A0A3B6B194, PLAT domain-containing protein, Triticum aestivum

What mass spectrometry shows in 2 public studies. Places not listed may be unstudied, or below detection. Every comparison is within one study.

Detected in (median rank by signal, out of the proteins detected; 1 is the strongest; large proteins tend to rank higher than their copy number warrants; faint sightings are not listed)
root: no. 660 of 6100 (1 study)
leaf: no. 1000 of 4100 (1 study)

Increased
drought (20% PEG-6000, 8 days) vs control — leaves of hydroponically grown wheat seedlings (cultivar Leningradskaya 6) — 1.5x (n=3)